# Lipids in stool of healthy human adults (negative-mode lipidomics)

Healthy adult volunteers froze every bowel movement during a multi-day intestinal sampling study. Small portions of homogenized stool were extracted with methanol and methyl tert-butyl ether and analysed by reversed-phase lipidomics in negative ion mode. Stool lipids reflect unabsorbed dietary fat together with lipids made or modified by the colonic microbiota.

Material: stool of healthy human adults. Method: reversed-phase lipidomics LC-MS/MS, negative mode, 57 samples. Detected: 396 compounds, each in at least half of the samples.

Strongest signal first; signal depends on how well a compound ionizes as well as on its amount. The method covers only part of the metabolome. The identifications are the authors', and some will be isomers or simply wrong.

rank	metabolite	detected in
1	Stearic acid	57/57
2	Palmitic acid	57/57
3	Oleic acid	57/57
4	Linoleic acid	57/57
5	FA 18:0;O	57/57
6	Arachidic acid	57/57
7	Behenic acid	57/57
8	FA 24:0	57/57
9	Myristic acid	57/57
10	Pentadecylic acid	57/57
11	FA 20:1	57/57
12	Margaric acid	57/57
13	Linolenic acid	57/57
14	FA 24:0;(2OH)	57/57
15	FA 26:0	57/57
16	Palmitoleic acid	57/57
17	FA 16:0;(2OH)	57/57
18	Lauric acid	57/57
19	FA 24:1	57/57
20	Erucic acid	57/57
21	SL 17:0;O/16:0	57/57
22	Dihomo-gamma-linolenic acid	57/57
23	Arachidonic acid	57/57
24	FAHFA 18:1/18:0;O	57/57
25	PE 15:0_16:0	57/57
26	FA 20:2	57/57
27	FA 28:0	57/57
28	FAHFA 18:2/18:0;O	57/57
29	FA 22:2	57/57
30	LPE 16:0	57/57
31	PI-Cer 18:0;O2/17:0;O	55/57
32	SL 18:0;O/16:1;O	49/57
33	FA 17:1	57/57
34	NAGlySer 16:0;O(FA 15:0)	57/57
35	AAHFA 7:0/11:0;O	57/57
36	Cer 18:1;O3/24:0	57/57
37	NAGlySer 17:0;O(FA 15:0)	57/57
38	SE 24:1;O4/18:0;O	57/57
39	FAHFA 18:0/18:0;O	57/57
40	FAHFA 16:0/18:0;O	57/57
41	Cer 18:0;O3/24:0	57/57
42	FA 20:0;(2OH)	57/57
43	SL 18:0;O/16:0	51/57
44	PI-Cer 18:0;O2/16:0;O	55/57
45	AAHFA 4:0/25:0;O	35/57
46	SL 16:0;O/16:0	57/57
47	SL 17:0;O/17:1;O	48/57
48	SL 18:0;O/17:1;O	53/57
49	FAHFA 3:0/25:0;O	41/57
50	MGDG O-18:2_16:0	57/57
51	SL 17:0;O/16:1;O	50/57
52	FA 22:6	57/57
53	Cer 17:0;2O/17:0;(3OH)	57/57
54	Cer 18:0;2O/15:0	56/57
55	PE 15:0_15:0	57/57
56	AAHFA 4:0/24:1;O	37/57
57	FAHFA 18:2/18:2;O	57/57
58	PE-Cer 18:0;2O/17:0;O	57/57
59	AAHFA 4:0/22:0;O	40/57
60	PI-Cer 22:0;O2/14:0;O	55/57
61	SE 24:1;O4/18:3	57/57
62	FA 17:0;(2OH)	57/57
63	SE 24:1;O4/18:1;O	57/57
64	FA 20:3	57/57
65	SL 17:0;O/17:0	49/57
66	AAHFA 3:0/22:0;O	39/57
67	Cer 18:1;2O/16:0;(2OH)	57/57
68	LPE 15:0	57/57
69	Cer 42:0;O2	57/57
70	Tridecylic acid	57/57
71	AAHFA 3:0/24:1;O	37/57
72	Cer 18:1;3O/22:0;(2OH)	57/57
73	PE 16:0_18:2	56/57
74	PG O-18:2_16:0	57/57
75	PE-Cer 18:0;2O/16:0;O	57/57
76	Cer 18:0;3O/16:0;(2OH)	56/57
77	FAHFA 18:1/18:2;O	57/57
78	Cer 42:2;2O	57/57
79	Cer 16:0;2O/16:0	57/57
80	Myristoleic acid	57/57
81	Cer 18:0;2O/17:0;(3OH)	57/57
82	Cer 17:0;2O/16:0;(3OH)	57/57
83	AAHFA 5:0/24:1;O	34/57
84	Cer 18:1;2O/15:0	53/57
85	SL 18:0;O/17:0	57/57
86	Cer 18:0;2O/16:0;(3OH)	57/57
87	LPE-N (FA 18:2)16:0	57/57
88	MGDG O-16:1_16:0	57/57
89	PG 18:1_20:1	57/57
90	Cer 40:0;O2	57/57
91	PI-Cer 17:0;O2/16:0;O	55/57
92	PG O-16:1_15:0	57/57
93	Cer 17:0;2O/16:0	56/57
94	Cer 41:1;2O	57/57
95	FA 14:0;(2OH)	57/57
96	Eicosapentaenoic acid	57/57
97	Cer 19:0;2O/15:0	43/57
98	SE 24:1;O4/18:1	55/57
99	Cer 18:1;O3/23:0;O	57/57
100	LPE O-18:1	54/57
101	NAGlySer 16:0;O(FA 14:0)	57/57
102	AAHFA 4:0/26:0;O	34/57
103	AAHFA 5:0/25:0;O	34/57
104	Cer 22:0;2O/16:0	57/57
105	FAHFA 14:0/18:0;O	57/57
106	SL 17:0;O/14:0	48/57
107	Cer 18:0;2O/17:1	57/57
108	FAHFA 12:0/18:0;O	53/57
109	AAHFA 3:0/26:0;O	38/57
110	Cer 18:0;3O/22:0;(2OH)	50/57
111	Cer 18:0;2O/15:1;O	57/57
112	MGDG O-15:1_16:0	57/57
113	Cer 18:1;O2/24:0	57/57
114	AAHFA 5:0/26:0;O	34/57
115	PE O-16:1_14:0	43/57
116	PG 16:0_18:1	57/57
117	Cer 18:0;O3/26:0	57/57
118	Cer 19:0;2O/16:0	44/57
119	Cer 18:1;O3/26:0;O	57/57
120	Cer 18:0;3O/22:0	57/57
121	LPE O-16:1	57/57
122	Cer 18:1;O3/25:0;O	57/57
123	SE 24:1;O4/24:4;O	44/57
124	Cer 18:0;O3/26:0;O	57/57
125	PE 14:0_15:0	55/57
126	Cer 33:1;2O	57/57
127	Cer 18:0;2O/24:1	57/57
128	FAHFA 4:0/18:0;O	54/57
129	PE-Cer 19:0;2O/16:0	35/57
130	FAHFA 15:0/18:0;O	56/57
131	FAHFA 18:1/16:0;O	57/57
132	Cer 18:0;O3/23:0;O	57/57
133	Cer 18:0;O2/23:0	57/57
134	LPE 18:0	57/57
135	Cer 17:0;2O/18:0	57/57
136	LPE-N (FA 18:2)18:2	56/57
137	SL 21:1;O/20:1;O	55/57
138	LPE-N (FA 18:1)16:0	55/57
139	Cer 18:0;O2/26:0	57/57
140	PG O-14:1_16:0	55/57
141	Cer 18:0;O3/25:0;O	56/57
142	Cer 18:0;2O/22:1	57/57
143	Cer 19:0;2O/17:0;(3OH)	54/57
144	PG O-16:1_17:0	56/57
145	Cer 17:1;3O/18:0	50/57
146	Cer 18:2;2O/16:0;(2OH)	57/57
147	MGDG O-18:1_16:0	57/57
148	Cer 18:1;O2/18:2	57/57
149	PG O-14:1_15:0	55/57
150	FAHFA 18:3/18:2;O	55/57
151	SL 17:1;O/16:0	44/57
152	PE-Cer 17:0;2O/16:0;O	57/57
153	Cer 16:1;2O/16:0;(2OH)	48/57
154	NAGlySer 17:0;O	57/57
155	AAHFA 4:0/23:0;O	33/57
156	Cer 18:1;O3/16:0;(2OH)	57/57
157	LPC 16:0	56/57
158	FAHFA 20:4/18:0;O	57/57
159	LPE-N (FA 16:0)16:0	49/57
160	AAHFA 3:0/26:1;O	34/57
161	Cer 19:0;2O/18:0	48/57
162	LPE 18:1	57/57
163	Cer 18:1;3O/16:0	57/57
164	HexCer 18:1;O3/24:0;(2OH)	57/57
165	Cer 18:1;O2/23:0;O	56/57
166	Cer 16:0;2O/15:0	51/57
167	SM 34:1;O2	49/57
168	PE 15:0_18:2	54/57
169	Cer 19:0;2O/17:0	44/57
170	LPG O-16:1	54/57
171	Cer 18:1;3O/18:0;(2OH)	56/57
172	Cer 18:1;3O/24:1;(2OH)	57/57
173	PE-Cer 18:0;2O/16:0	35/57
174	AAHFA 4:0/26:1;O	33/57
175	PG 33:1	57/57
176	Cer 18:0;O3/24:1	57/57
177	LPG O-18:2	57/57
178	HexCer 17:0;O2/17:2;O	57/57
179	Cer 18:0;3O/18:0	57/57
180	LPE-N (FA 18:1)18:2	55/57
181	MGDG O-18:1_18:1	56/57
182	FAHFA 20:1/18:0;O	53/57
183	Cer 18:0;O3/25:0	56/57
184	Cer 16:0;2O/23:0	55/57
185	MGDG O-19:2_16:0	54/57
186	PG O-18:1_16:0	56/57
187	SL 17:0;O/15:1;O	46/57
188	PI-Cer 35:1;O3	53/57
189	Cer 20:1;O2/24:0;O	57/57
190	Cer 40:2;2O	54/57
191	Cer 34:2;O2	51/57
192	PE-Cer 18:0;2O/17:1;O	53/57
193	Cer 18:1;2O/22:0;(2OH)	55/57
194	SE 24:1;O4/12:0	54/57
195	MGDG O-16:2_16:0	57/57
196	PE-Cer 18:0;2O/15:0	34/57
197	Cer 18:1;2O/18:1	56/57
198	AAHFA 6:0/22:0;O	34/57
199	LPC 18:0	55/57
200	FAHFA 18:2/16:0;O	56/57
201	MGDG O-18:2_18:1	57/57
202	Cer 18:1;2O/24:2	56/57
203	PE 15:0_18:1	47/57
204	Cer 18:0;O2/18:0	49/57
205	PG 16:0_16:0	57/57
206	LPE O-18:2	54/57
207	FAHFA 5:0/18:0;O	55/57
208	LPG O-18:1	55/57
209	HexCer 16:0;2O/26:0;O	55/57
210	Cer 18:1;2O/17:0;(3OH)	55/57
211	Cer 17:1;2O/16:0;(2OH)	55/57
212	NAGlySer 16:0;O	55/57
213	FAHFA 10:0/18:0;O	55/57
214	FAHFA 20:2/18:0;O	57/57
215	PG O-15:1_17:0	55/57
216	FAHFA 8:0/18:0;O	56/57
217	PG 31:0	56/57
218	PI 16:0_18:2	50/57
219	Cer 18:2;2O/16:0	56/57
220	FAHFA 4:0/16:0;O	57/57
221	PE 14:0_18:1	51/57
222	HexCer 16:1;O2/25:0;O	49/57
223	MGDG O-18:3_16:0	51/57
224	PI 16:0_18:1	53/57
225	Cer 18:0;O2/25:0	57/57
226	MGDG O-18:1_15:0	56/57
227	Cer 18:1;O2/26:0	57/57
228	PG O-18:2_15:0	56/57
229	LPE 17:0	57/57
230	HexCer 17:0;O2/17:1;O	53/57
231	GlcCer 40:1;O2	45/57
232	FAHFA 16:0/18:2;O	57/57
233	LPG 16:0	55/57
234	PE-Cer 16:0;2O/16:0;O	45/57
235	Cer 19:0;2O/18:1	52/57
236	SE 24:1;O4/18:2;O	56/57
237	Cer 22:0;2O/15:0	53/57
238	LPE O-20:1	43/57
239	Cer 17:0;2O/14:0	43/57
240	FAHFA 3:0/18:0;O	57/57
241	Cer 18:1;O3/26:0	56/57
242	Cer 18:0;O3/24:1;O	52/57
243	LPE-N (FA 18:2)18:0	56/57
244	GlcCer 42:1;O2	42/57
245	PE P-34:1 or PE O-34:2	53/57
246	FAHFA 20:3/18:0;O	57/57
247	AAHFA 7:0/9:0;O	56/57
248	PG O-18:1_18:1	55/57
249	PG O-18:2_14:0	55/57
250	SM 34:0;O2	47/57
251	SQDG 34:2	56/57
252	DGGA 16:0_18:2	52/57
253	PI-Cer 13:0;O2/22:0	38/57
254	SQDG 16:0_18:3	44/57
255	Cer 17:0;2O/18:1	53/57
256	SL 19:0;O/17:1;O	45/57
257	HexCer 40:0;O3	53/57
258	LPC 18:1	50/57
259	Cer 18:1;O3/25:0	56/57
260	Cer 18:0;3O/21:0;(2OH)	49/57
261	PE 18:1_18:1	39/57
262	Cer 18:0;3O/20:0	55/57
263	Cer 18:2;2O/18:1	54/57
264	LPS 18:0	57/57
265	PG 30:0	50/57
266	Cer 20:1;O2/23:0;O	55/57
267	SQDG 16:0_16:0	49/57
268	LPG 18:1	49/57
269	Cer 18:1;O2/12:0	30/57
270	FAHFA 4:0/24:2;O	32/57
271	AAHFA 7:0/24:1;O	31/57
272	LPI 16:0	37/57
273	PG 16:0_18:2	43/57
274	FAHFA 16:0/10:0;O	56/57
275	LPE-N (FA 18:1)18:1	56/57
276	Cer 16:1;3O_17:0	43/57
277	PE 15:0_17:0	42/57
278	Cer 16:1;2O/21:0	53/57
279	Cer 18:0;O2/17:0;O(FA 15:0)	40/57
280	Cer 18:1;3O/18:0	57/57
281	PE-Cer 33:0;2O	36/57
282	Cer 18:1;2O/18:0;O	46/57
283	Cer 18:2;2O/20:0;(2OH)	48/57
284	FAHFA 18:1/9:0;O	53/57
285	Cer 20:0;O2/26:0	54/57
286	Cer 17:1;2O/18:1	49/57
287	Cer 18:1;3O/20:0;(2OH)	40/57
288	MGDG 32:0	40/57
289	PG O-16:1_16:0	43/57
290	Cer 18:0;3O/18:2	49/57
291	FAHFA 20:0/18:0;O	47/57
292	Cer 16:1;2O/16:0	49/57
293	Hex2Cer 34:1;O2	35/57
294	LPE-N (FA 18:0)16:0	38/57
295	FAHFA 20:5/18:0;O	55/57
296	AAHFA 8:0/24:0;O	47/57
297	CL 18:2_18:2	45/57
298	FAHFA 5:0/16:3;O	47/57
299	LPG O-22:4	54/57
300	LPS 22:0	45/57
301	FAHFA 7:0/18:0;O	47/57
302	GlcCer 41:1;O2	40/57
303	PG 16:0_17:1	51/57
304	NAGly 15:0;O(FA 15:0)	55/57
305	LPI 18:0	46/57
306	PI 15:0_16:0	43/57
307	DGGA 18:2_18:2	48/57
308	HexCer 41:0;O3	45/57
309	Cer 18:1;2O/18:3	50/57
310	LPE 18:2	52/57
311	LPE-N (FA 18:3)16:0	46/57
312	Cer 18:1;3O/26:1;(2OH)	50/57
313	PG O-15:1_16:0	39/57
314	PG 16:0_16:1	46/57
315	Cer 14:1;2O/23:1	54/57
316	Cer 22:0;2O/17:0	42/57
317	LPG 18:0	51/57
318	Cer 17:1;O2/24:1	50/57
319	Cer 18:2;O2/23:0	49/57
320	HexCer 42:2;O3	37/57
321	FA 15:1	57/57
322	Cer 20:1;O2/24:1;O	34/57
323	CL 16:0_16:0	42/57
324	Cer 17:0;O2/17:0;O(FA 15:0)	39/57
325	AAHFA 6:0/26:0;O	34/57
326	Cer 20:0;O3/26:0	43/57
327	HexCer 18:1;O3/26:0;O	43/57
328	FAHFA 17:0/18:0;O	44/57
329	Cer 43:1;O2	48/57
330	LPE O-15:1	48/57
331	LPE 17:1	41/57
332	FAHFA 22:0/18:0;O	44/57
333	PI 15:0_15:0	38/57
334	PE 15:0_18:0	34/57
335	Cer 16:1;2O/15:0	38/57
336	Cer 18:0;2O/26:1	39/57
337	SE 24:1;O4/14:0	41/57
338	FAHFA 16:0/16:0;O	54/57
339	PI-Cer 34:0;O2	30/57
340	Cer 18:0;3O/18:0;(2OH)	32/57
341	HexCer 18:1;O2/26:0;O	34/57
342	Cer 18:0;2O/20:2	41/57
343	AAHFA 4:0/20:0;O	31/57
344	FAHFA 18:1/11:0;O	41/57
345	Cer 17:1;2O/22:1	54/57
346	Cer 18:1;2O/13:0	37/57
347	PG 28:0	34/57
348	SM 42:1;2O	44/57
349	SQDG 16:0_18:1	46/57
350	Cer 19:1;2O/18:0	39/57
351	SL 20:1;O/17:1;O	52/57
352	AAHFA 16:3/18:0;O	49/57
353	FAHFA 17:1/18:0;O	46/57
354	PE O-36:2	39/57
355	FAHFA 22:6/18:0;O	50/57
356	Cer 18:1;2O/18:1;O	34/57
357	PS 15:0_16:0	39/57
358	AAHFA 4:0/16:0;O	47/57
359	FAHFA 24:0/18:0;O	43/57
360	LPG 18:2	41/57
361	SL 35:1;O	38/57
362	LPS 24:0	39/57
363	Cer 16:1;2O/22:0	33/57
364	FAHFA 22:1/18:0;O	35/57
365	SE 24:1;O4/20:3	45/57
366	SL 18:0;O/18:1	50/57
367	Cer 18:1;O2/26:1	36/57
368	Cer 14:0;2O/16:0;(2OH)	36/57
369	FAHFA 14:0/18:1;O	43/57
370	FAHFA 12:0/18:1;O	38/57
371	SL 18:0;O/17:2;O	31/57
372	FAHFA 14:0/16:0;O	38/57
373	ADGGA 18:0_18:0_18:1	35/57
374	HexCer 21:0;O2/17:1;O	30/57
375	LPG 20:1	36/57
376	Cer 22:1;O2/24:0	39/57
377	LPE-N (FA)36:5	35/57
378	PG O-14:1_14:0	35/57
379	GlcCer 38:1;O2	34/57
380	FAHFA 18:2/9:0;O	37/57
381	FAHFA 24:1/18:0;O	39/57
382	Cer 18:2;2O/23:0;(2OH)	32/57
383	LPG O-19:2	34/57
384	SE 24:1;O4/16:0;O	32/57
385	CL 18:1_18:2	30/57
386	PE 31:1	29/57
387	Cer 19:0;2O/16:0;(2OH)	30/57
388	PS 15:0_15:0	34/57
389	Cer 18:2;2O/22:0;(2OH)	35/57
390	PI 36:2	29/57
391	PE 16:0_17:1	34/57
392	LPS 20:0	29/57
393	LPG 18:3	41/57
394	LPE-N (FA 18:1)24:0	29/57
395	Cer 18:1;3O/23:1;(2OH)	37/57
396	SM 39:1;2O	35/57

Free long-chain fatty acids lead the list, and hydroxystearic acid (FA 18:0;O) ranks among the top entries. Hydroxystearic acid is commonly produced when gut bacteria hydrate oleic acid. Sulfonolipids (SL) and AAHFA species also rank fairly high; sulfonolipids are made by certain gut bacteria rather than by human cells.